Title: Rattus norvegicus Pigu (GPI-anchor transamidase component PIGU)

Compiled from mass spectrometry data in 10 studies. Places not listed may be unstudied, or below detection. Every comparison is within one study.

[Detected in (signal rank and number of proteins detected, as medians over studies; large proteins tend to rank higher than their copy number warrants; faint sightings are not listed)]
  prostate: #2300 of 3900 (1 study)
  primitive heart tube: #3700 of 7100 (1 study)
  atrial cardiomyocytes: #2900 of 4400 (1 study)
  heart primordium: #3800 of 7200 (1 study)
  INS-1E cells: #4600 of 10000 (1 study)
  spinal cord: #3300 of 4900 (3 studies, 1600 to 3400)
  hippocampus: #4800 of 8500 (2 studies, 4200 to 5400)
  cultured neuronal cells: #4200 of 6300 (1 study)

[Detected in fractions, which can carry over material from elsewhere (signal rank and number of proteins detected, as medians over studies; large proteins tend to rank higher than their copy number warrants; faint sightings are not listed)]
  INS-1E cells, membranes: #2300 of 9300 (1 study)

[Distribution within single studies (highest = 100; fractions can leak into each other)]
  fractions of INS-1E cells: membranes 100, whole 32, nucleus 21

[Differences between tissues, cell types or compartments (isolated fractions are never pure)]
  membrane fraction vs total lysate — Rattus norvegicus INS-1E cells — 2.4× higher (n=3)